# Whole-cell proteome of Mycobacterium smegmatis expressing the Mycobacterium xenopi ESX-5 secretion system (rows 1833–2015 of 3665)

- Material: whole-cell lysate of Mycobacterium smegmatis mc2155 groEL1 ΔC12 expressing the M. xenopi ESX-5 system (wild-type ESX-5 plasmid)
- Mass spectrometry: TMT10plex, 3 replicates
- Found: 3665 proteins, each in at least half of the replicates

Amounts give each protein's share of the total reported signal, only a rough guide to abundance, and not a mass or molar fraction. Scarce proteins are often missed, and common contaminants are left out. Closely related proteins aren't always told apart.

| rank | gene | protein id | name | amount (ppm) | detected in |
| --- | --- | --- | --- | --- | --- |
| 1833 | rhaD | A0QQ13 | Rhamnulose-1-phosphate aldolase/alcohol dehydrogenase | 100 | 3/3 |
| 1834 | MSMEG_1958 | A0QTT6 | Endopeptidase La | 100 | 3/3 |
| 1835 | MSMEG_2268 | A0QUN2 | Rieske domain-containing protein | 100 | 2/3 |
| 1836 | MSMEG_6473 | A0R698 | Tetracenomycin polyketide synthesis O-methyltransferase TcmP | 100 | 3/3 |
| 1837 | MSMEG_6733 | A0R703 | Hydrolase, carbon-nitrogen family protein | 100 | 3/3 |
| 1838 | MSMEG_5349 | A0R355 | Mycothiol-dependent maleylpyruvate isomerase metal-binding domain-containing protein | 100 | 3/3 |
| 1839 | MSMEG_4989 | A0R252 | Sensor histidine kinase | 100 | 3/3 |
| 1840 | MSMEG_1681 | A0QT19 | Endoribonuclease L-PSP superfamily protein | 100 | 3/3 |
| 1841 | MSMEG_1110 | A0QRG6 | Probable conserved transmembrane protein | 100 | 3/3 |
| 1842 | MSMEG_5866 | A0R4K5 | Alcohol dehydrogenase B | 100 | 3/3 |
| 1843 | MSMEG_6875 | A0R7D9 | Endoribonuclease L-PSP family protein | 100 | 3/3 |
| 1844 | MSMEG_0864 | A0QQS9 | Bacterial membrane flanked domain family protein | 100 | 3/3 |
| 1845 | MSMEG_3879 | A0QZ32 | Short chain dehydrogenase | 100 | 3/3 |
| 1846 | pxpA | A0R539 | 5-oxoprolinase subunit A | 100 | 3/3 |
| 1847 | MSMEG_0098 | A0QNM6 | Methyltransferase | 100 | 3/3 |
| 1848 | MSMEG_6645 | A0R6R6 | 2-methylcitrate dehydratase 2 | 100 | 3/3 |
| 1849 | MSMEG_0843 | A0QQQ8 | Multisubunit Na+/H+ antiporter, G subunit | 100 | 3/3 |
| 1850 | mshD | A4ZHT6 | Mycothiol acetyltransferase | 100 | 3/3 |
| 1851 | MSMEG_6177 | A0R5F9 | Galactonate dehydratase | 100 | 3/3 |
| 1852 | MSMEG_1679 | A0QT17 | Peptidase M20 domain-containing protein 2 | 100 | 3/3 |
| 1853 | hpt | A0R593 | Hypoxanthine phosphoribosyltransferase | 100 | 3/3 |
| 1854 | dut | A0QW08 | Deoxyuridine 5'-triphosphate nucleotidohydrolase | 100 | 3/3 |
| 1855 | MSMEG_0244 | A0QP21 | Two component response transcriptional regulatory protein prra | 100 | 3/3 |
| 1856 | MSMEG_5172 | A0R2N0 | Uncharacterized protein | 100 | 3/3 |
| 1857 | MSMEG_1699 | A0QT37 | Pentachlorophenol 4-monooxygenase | 100 | 3/3 |
| 1858 | MSMEG_2451 | A0QV53 | HAD-superfamily protein hydrolase, subfamily protein IIA | 100 | 3/3 |
| 1859 | MSMEG_6319 | A0R5U8 | Penicillin-binding protein, transpeptidase | 100 | 3/3 |
| 1860 | MSMEG_6071 | A0R555 | Metallo-beta-lactamase superfamily protein | 100 | 3/3 |
| 1861 | MSMEG_2037 | A0QU11 | Luciferase-like domain-containing protein | 100 | 3/3 |
| 1862 | MSMEG_1599 | A0QSU0 | RNA polymerase sigma-70 factor | 100 | 3/3 |
| 1863 | MSMEG_1185 | A0QRN9 | Transcriptional regulator, AsnC family protein | 100 | 3/3 |
| 1864 | MSMEG_0810 | A0QQM7 | Putative pyrimidine permease RutG | 100 | 3/3 |
| 1865 | htpX | A0QRJ0 | Protease HtpX homolog | 100 | 3/3 |
| 1866 | MSMEG_3684 | A0QYJ9 | Nuclear transport factor 2 (NTF2) domain family protein | 100 | 3/3 |
| 1867 | MSMEG_5680 | A0R425 | Glyoxalase family protein | 100 | 3/3 |
| 1868 | MSMEG_3478 | A0QXZ4 | Aminopyrimidine aminohydrolase | 100 | 3/3 |
| 1869 | MSMEG_6401 | A0R626 | Decaprenyl-phosphate phosphoribosyltransferase | 100 | 3/3 |
| 1870 | MSMEG_2386 | A0QUY8 | Transcriptional regulator, IclR family protein | 100 | 3/3 |
| 1871 | MSMEG_0116 | A0QNP3 | Taurine import ATP-binding protein TauB | 100 | 3/3 |
| 1872 | miaA | A0QVX9 | tRNA dimethylallyltransferase | 100 | 3/3 |
| 1873 | MSMEG_4684 | A0R1A7 | Ribose 5-phosphate isomerase | 100 | 3/3 |
| 1874 | secE | A0QS43 | Protein translocase subunit SecE | 100 | 3/3 |
| 1875 | MSMEG_5004 | A0R267 | DNA repair exonuclease | 100 | 3/3 |
| 1876 | MSMEG_1193 | A0QRP7 | TROVE domain protein | 100 | 3/3 |
| 1877 | MSMEG_1925 | A0QTQ3 | Isochorismate synthase DhbC | 99 | 3/3 |
| 1878 | MSMEG_5999 | A0R4Y7 | Short chain dehydrogenase | 99 | 3/3 |
| 1879 | MSMEG_1993 | A0QTW9 | MaoC like domain protein | 99 | 3/3 |
| 1880 | MSMEG_6238 | A0R5L9 | Putative two-component system sensor kinase | 99 | 3/3 |
| 1881 | MSMEG_0923 | A0QQY8 | DUF2993 domain-containing protein | 99 | 3/3 |
| 1882 | MSMEG_0432 | A0QPK7 | Uroporphyrinogen-III synthetase | 99 | 3/3 |
| 1883 | cobD | A0R0A0 | Cobalamin biosynthesis protein CobD | 99 | 3/3 |
| 1884 | MSMEG_5728 | A0R473 | Polysaccharide deacetylase family protein | 99 | 3/3 |
| 1885 | MSMEG_4288 | A0R078 | Integral membrane protein | 99 | 3/3 |
| 1886 | nagB | A0QU88 | Glucosamine-6-phosphate deaminase | 98 | 3/3 |
| 1887 | kstR2 | A0R4Z6 | HTH-type transcriptional repressor KstR2 | 98 | 3/3 |
| 1888 | MSMEG_1608 | A0QSU9 | Glycosyl transferase | 98 | 3/3 |
| 1889 | MSMEG_5998 | A0R4Y6 | Deazaflavin-dependent nitroreductase family protein | 98 | 3/3 |
| 1890 | arsC | A0R3C9 | Arsenate reductase | 98 | 3/3 |
| 1891 | MSMEG_3651 | A0QYG6 | Membrane associated protein | 98 | 3/3 |
| 1892 | MSMEG_0179 | A0QNV7 | Transcriptional regulator, GntR family protein | 98 | 3/3 |
| 1893 | MSMEG_3285 | A0QXF8 | 3-isopropylmalate dehydrogenase | 98 | 3/3 |
| 1894 | MSMEG_0862 | A0QQS7 | Molybdopterin molybdenumtransferase | 98 | 3/3 |
| 1895 | MSMEG_2125 | A0QU95 | Glycerol operon regulatory protein | 98 | 3/3 |
| 1896 | MSMEG_1108 | A0QRG4 | Hydrolase, alpha/beta fold family protein | 98 | 3/3 |
| 1897 | fdhD | A0QNU3 | Sulfur carrier protein FdhD | 98 | 3/3 |
| 1898 | ipdE2 | A0R502 | Acyl-CoA dehydrogenase IpdE2 | 97 | 3/3 |
| 1899 | MSMEG_2630 | A0QVM9 | DHH family protein | 97 | 3/3 |
| 1900 | ybaK | A0QTP1 | Cys-tRNA(Pro)/Cys-tRNA(Cys) deacylase | 97 | 3/3 |
| 1901 | MSMEG_2044 | A0QU17 | Integral membrane transport protein | 97 | 3/3 |
| 1902 | MSMEG_4399 | A0R0I6 | Mucin | 97 | 3/3 |
| 1903 | MSMEG_3400 | A0QXR7 | Glutamyl-tRNA(Gln) amidotransferase subunit A | 97 | 3/3 |
| 1904 | MSMEG_3254 | A0QXC7 | RDD family protein, putative | 97 | 3/3 |
| 1905 | MSMEG_6557 | A0R6I2 | Dehydrogenase | 97 | 3/3 |
| 1906 | MSMEG_0469 | A0QPP3 | Transcriptional regulatory protein PadR | 97 | 2/3 |
| 1907 | cobM | A0QZ30 | Precorrin-4 C11-methyltransferase | 97 | 3/3 |
| 1908 | MSMEG_4738 | A0R1F9 | Uncharacterized protein | 97 | 3/3 |
| 1909 | MSMEG_0949 | A0QR14 | HAD-superfamily protein subfamily protein IB hydrolase, TIGR01490 | 97 | 3/3 |
| 1910 | MSMEG_2227 | A0QUJ1 | Carnitinyl-CoA dehydratase | 96 | 3/3 |
| 1911 | MSMEG_2927 | A0QWF8 | ABC transporter, permease protein OpuCB | 96 | 3/3 |
| 1912 | MSMEG_4342 | A0R0C8 | Metallo-beta-lactamase family protein | 96 | 3/3 |
| 1913 | MSMEG_0970 | A0QR34 | Phosphoglycerate mutase family protein | 96 | 3/3 |
| 1914 | MSMEG_6580 | A0R6K4 | Transcriptional regulator family protein | 96 | 3/3 |
| 1915 | MSMEG_3094 | A0QWX1 | Oxidoreductase, zinc-binding dehydrogenase family protein | 96 | 3/3 |
| 1916 | MSMEG_3962 | A0QZB3 | Lactate 2-monooxygenase | 96 | 3/3 |
| 1917 | MSMEG_4688 | A0R1B1 | Uncharacterized protein | 96 | 3/3 |
| 1918 | ispE | A0R3D7 | 4-diphosphocytidyl-2-C-methyl-D-erythritol kinase | 95 | 3/3 |
| 1919 | rraA | A0R664 | Putative 4-hydroxy-4-methyl-2-oxoglutarate aldolase | 95 | 3/3 |
| 1920 | MSMEG_5767 | A0R4A8 | ER-bound oxygenase mpaB/mpaB'/Rubber oxygenase catalytic domain-containing protein | 95 | 3/3 |
| 1921 | MSMEG_6627 | A0R6P8 | Nitroreductase family protein | 95 | 3/3 |
| 1922 | MSMEG_1985 | A0QTW1 | Transcriptional regulator, LysR family protein | 95 | 3/3 |
| 1923 | MSMEG_3424 | A0QXU0 | S-adenosyl-L-methionine-dependent methyltransferase | 95 | 3/3 |
| 1924 | MSMEG_1703 | A0QT41 | Amidohydrolase | 95 | 3/3 |
| 1925 | MSMEG_5504 | A0R3K4 | Conserved secreted protein | 95 | 3/3 |
| 1926 | MSMEG_4271 | A0R060 | DUF8174 domain-containing protein | 95 | 3/3 |
| 1927 | MSMEG_0712 | A0QQD2 | Transcriptional regulator, TetR family protein | 94 | 3/3 |
| 1928 | MSMEG_5790 | A0R4D0 | Uncharacterized protein MSMEG_5790/MSMEI_5637 | 94 | 3/3 |
| 1929 | MSMEG_0830 | A0QQP7 | Acetyltransferase, gnat family protein | 94 | 3/3 |
| 1930 | MSMEG_0703 | A0QQC2 | Mycothiol-dependent maleylpyruvate isomerase metal-binding domain-containing protein | 94 | 3/3 |
| 1931 | MSMEG_0632 | A0QQ54 | Uncharacterized protein | 94 | 3/3 |
| 1932 | acpS | A0R1H6 | Holo-[acyl-carrier-protein] synthase | 94 | 3/3 |
| 1933 | MSMEG_3093 | A0QWX0 | Putative sugar kinase protein | 94 | 3/3 |
| 1934 | MSMEG_3601 | A0QYB6 | Ribose/xylose/arabinose/galactoside ABC-type transport systems, permease components | 94 | 3/3 |
| 1935 | MSMEG_0739 | A0QQF7 | Spou rRNA methylase family protein | 94 | 3/3 |
| 1936 | MSMEG_6361 | A0R5Y7 | Transcriptional regulator, MarR family protein | 94 | 3/3 |
| 1937 | ectC | A0QZ51 | L-ectoine synthase | 94 | 3/3 |
| 1938 | MSMEG_6263 | A0R5P4 | Glutamate synthase family protein | 93 | 3/3 |
| 1939 | MSMEG_2402 | A0QV04 | Dihydroxyacetone kinase | 93 | 3/3 |
| 1940 | MSMEG_0509 | A0QPT3 | Transcriptional regulatory protein | 93 | 3/3 |
| 1941 | MSMEG_4577 | A0R108 | DegV family protein | 93 | 3/3 |
| 1942 | MSMEG_0426 | A0QPK1 | Transcriptional regulator, GntR family protein | 93 | 3/3 |
| 1943 | MSMEG_1282 | A0QRY4 | Hypothetical cytosolic protein | 93 | 3/3 |
| 1944 | MSMEG_6348 | A0R5X7 | Uncharacterized protein | 93 | 3/3 |
| 1945 | MSMEG_6601 | A0R6M4 | Protein kinase | 93 | 3/3 |
| 1946 | MSMEG_3480 | A0QXZ6 | Streptomycin 6-kinase (Streptidine kinase) (Streptomycin6-phosphotransferase) (APH(6)) | 93 | 3/3 |
| 1947 | MSMEG_4502 | A0R0T7 | Ribosomal RNA small subunit methyltransferase E | 93 | 3/3 |
| 1948 | MSMEG_2042 | A0QU15 | Phosphotransferase enzyme family protein | 92 | 3/3 |
| 1949 | MSMEG_4260 | A0R049 | Cytochrome c oxidase subunit 3 | 92 | 3/3 |
| 1950 | MSMEG_1854 | A0QTI2 | Valosin containing protein-1 | 92 | 3/3 |
| 1951 | MSMEG_6941 | A0R7J6 | R3H domain-containing protein | 92 | 3/3 |
| 1952 | MSMEG_6903 | A0R7G5 | Transcriptional regulator, PadR family protein | 92 | 3/3 |
| 1953 | MSMEG_4742 | A0R1G3 | Clavaldehyde dehydrogenase | 92 | 3/3 |
| 1954 | MSMEG_1802 | A0QTD6 | ChaB protein | 92 | 3/3 |
| 1955 | MSMEG_2923 | A0QWF4 | Dehydrogenase/reductase SDR family protein member 1 | 92 | 3/3 |
| 1956 | MSMEG_5307 | A0R315 | TetR-family protein transcriptional regulator | 92 | 3/3 |
| 1957 | MSMEG_4692 | A0R1B5 | Uncharacterized protein MSMEG_4692/MSMEI_4575 | 92 | 3/3 |
| 1958 | MSMEG_3579 | A0QY94 | Probable conserved transmembrane protein | 92 | 3/3 |
| 1959 | MSMEG_5032 | A0R295 | Putative transcriptional regulator | 92 | 3/3 |
| 1960 | MSMEG_0505 | A0QPS9 | Probable sugar ABC transporter, substrate-binding protein, putative | 92 | 3/3 |
| 1961 | dps | A0R692 | DNA protection during starvation protein | 92 | 3/3 |
| 1962 | MSMEG_4282 | A0R071 | Uncharacterized protein | 92 | 3/3 |
| 1963 | MSMEG_3660 | A0QYH5 | Nitroreductase family deazaflavin-dependent oxidoreductase | 92 | 3/3 |
| 1964 | MSMEG_1790 | A0QTC4 | Rho termination factor-like N-terminal domain-containing protein | 92 | 3/3 |
| 1965 | MSMEG_3235 | A0QXB0 | ABC-type amino acid transport system, secreted component | 92 | 3/3 |
| 1966 | MSMEG_3604 | A0QYB9 | Sorbitol utilization protein SOU2 | 91 | 3/3 |
| 1967 | MSMEG_3982 | A0QZD1 | Acyl-CoA dehydrogenase | 91 | 3/3 |
| 1968 | MSMEG_2648 | A0QVP7 | Sfp-type phosphopantetheinyl transferase | 91 | 3/3 |
| 1969 | MSMEG_6047 | A0R533 | Cation ABC transporter, periplasmic cation-binding protein, putative | 91 | 3/3 |
| 1970 | tpx | A0QXZ5 | Thiol peroxidase | 91 | 3/3 |
| 1971 | cpfC | A0QX29 | Coproporphyrin III ferrochelatase | 91 | 3/3 |
| 1972 | MSMEG_3447 | A0QXW3 | Two-component system response regulator | 91 | 3/3 |
| 1973 | MSMEG_5410 | A0R3B3 | Radical SAM domain protein | 91 | 3/3 |
| 1974 | MSMEG_1742 | A0QT76 | Oxidoreductase | 91 | 3/3 |
| 1975 | MSMEG_2614 | A0QVL3 | ElaA protein | 91 | 3/3 |
| 1976 | MSMEG_6125 | A0R5A9 | Transcriptional regulatory protein | 91 | 3/3 |
| 1977 | MSMEG_2466 | A0QV68 | Glutaryl-CoA dehydrogenase | 91 | 3/3 |
| 1978 | MSMEG_2811 | A0QW54 | Hydride transferase 1 | 90 | 3/3 |
| 1979 | MSMEG_5829 | A0R4G9 | Dyp-type peroxidase | 90 | 3/3 |
| 1980 | MSMEG_3470 | A0QXY6 | NAD-dependent epimerase/dehydratase | 90 | 3/3 |
| 1981 | MSMEG_5233 | A0R2U1 | RmlD substrate binding domain superfamily protein | 90 | 3/3 |
| 1982 | MSMEG_5236 | A0R2U5 | Dienelactone hydrolase family protein | 90 | 3/3 |
| 1983 | MSMEG_4351 | A0R0D8 | Putative oxidoreductase YjgI | 90 | 3/3 |
| 1984 | atpF | A0R204 | ATP synthase subunit b | 90 | 3/3 |
| 1985 | MSMEG_0029 | A0QNG0 | Anthranilate synthase component 2 | 90 | 3/3 |
| 1986 | eat | A0QSP5 | Ethanolamine permease | 90 | 3/3 |
| 1987 | MSMEG_0978 | A0QR42 | Aminotransferase, class V superfamily protein | 90 | 3/3 |
| 1988 | MSMEG_2779 | A0QW22 | DUF3000 domain-containing protein | 90 | 3/3 |
| 1989 | MSMEG_5345 | A0R351 | Glycosyl hydrolases family protein 16 | 89 | 3/3 |
| 1990 | MSMEG_3062 | A0QWU0 | Membrane protein (DUF2207) | 89 | 3/3 |
| 1991 | MSMEG_6288 | A0R5R8 | Transmembrane protein | 89 | 3/3 |
| 1992 | MSMEG_3976 | A0QZC6 | DNA-binding protein | 89 | 3/3 |
| 1993 | MSMEG_3789 | A0QYU4 | Inner membrane permease YgbN | 89 | 3/3 |
| 1994 | MSMEG_0833 | A0QQP9 | Fis family transcriptional regulator | 89 | 3/3 |
| 1995 | MSMEG_2517 | A0QVB5 | Hydrolase, alpha/beta fold family protein, putative | 89 | 3/3 |
| 1996 | MSMEG_3799 | A0QYV4 | Uncharacterized protein | 89 | 3/3 |
| 1997 | MSMEG_6018 | A0R504 | Xylose transport system permease protein XylH | 89 | 3/3 |
| 1998 | MSMEG_2195 | A0QUG1 | Transcriptional regulator, TetR family protein | 89 | 3/3 |
| 1999 | MSMEG_6227 | A0R5K8 | Transcriptional regulator, PadR family protein | 89 | 3/3 |
| 2000 | MSMEG_6604 | A0R6M8 | Transcriptional regulator, TetR family protein | 89 | 3/3 |
| 2001 | folA | A0QVS0 | Dihydrofolate reductase | 89 | 3/3 |
| 2002 | MSMEG_1903 | A0QTN1 | Caib/baif family protein | 88 | 3/3 |
| 2003 | metXA | A0QSZ0 | Homoserine O-acetyltransferase | 88 | 3/3 |
| 2004 | cobK | A0QZ29 | Precorrin-6x reductase | 88 | 3/3 |
| 2005 | MSMEG_5272 | A0R2Y0 | Conserved exported protein | 88 | 3/3 |
| 2006 | MSMEG_4767 | A0R1I5 | Major facilitator superfamily protein permease | 88 | 3/3 |
| 2007 | MSMEG_5707 | A0R452 | Cupin domain protein | 88 | 3/3 |
| 2008 | MSMEG_5208 | A0R2R6 | Mce protein | 88 | 3/3 |
| 2009 | MSMEG_5823 | A0R4G3 | Conserved membrane-spanning protein | 88 | 3/3 |
| 2010 | MSMEG_5275 | A0R2Y3 | Permease of the major facilitator superfamily protein | 88 | 3/3 |
| 2011 | MSMEG_0962 | A0QR26 | TetR-family protein transcriptional regulator | 88 | 3/3 |
| 2012 | MSMEG_0892 | A0QQV7 | Uncharacterized protein | 88 | 3/3 |
| 2013 | MSMEG_6869 | A0R7D4 | Regulatory protein | 88 | 3/3 |
| 2014 | MSMEG_5278 | A0R2Y6 | Conserved membrane-spanning protein | 88 | 3/3 |
| 2015 | MSMEG_0087 | A0QNL5 | Glucitol operon repressor | 88 | 3/3 |